Title: Plasma metabolites in stage 3 breast cancer versus healthy women by LC-MS

Plasma from women with stage 3 breast cancer, which is locally advanced and usually involves several lymph nodes, was compared with plasma from women without cancer. Reversed-phase liquid chromatography–time-of-flight mass spectrometry was used to measure circulating small molecules.

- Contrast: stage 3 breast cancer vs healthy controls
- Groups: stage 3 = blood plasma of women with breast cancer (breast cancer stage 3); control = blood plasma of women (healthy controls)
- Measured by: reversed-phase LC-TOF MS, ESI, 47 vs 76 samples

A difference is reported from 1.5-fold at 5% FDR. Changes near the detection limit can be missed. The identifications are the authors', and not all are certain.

Of 92 compounds compared, 6 were higher and 2 lower in “stage 3” than in “control”.

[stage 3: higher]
- 3-Succinoylpyridine [2.1×, 37/47 agree, q=0.0009]
- Proline betaine [2.1×, 34/47 agree, q=0.009]
- 3-Indolepropionic acid [1.8×, 40/47 agree, q=8e-05]
- Glutamine [1.7×, 46/47 agree, q=8e-12]
- Lysine [1.6×, 45/47 agree, q=8e-05]
- CAR 4:0 [1.6×, 39/41 agree, q=0.0003]

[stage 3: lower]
- Glycerophosphocholine [3.2×, 47/47 agree, q=7e-29]
- Phenyllactic acid [1.5×, 44/45 agree, q=3e-05]

Glycerophosphocholine was about threefold lower in patients. Proline betaine, a marker of citrus intake, and 3-indolepropionic acid, a tryptophan product of gut bacteria, were higher, and both point partly to diet and microbiota. 3-Succinoylpyridine is a nicotine metabolite and may reflect differences in tobacco use.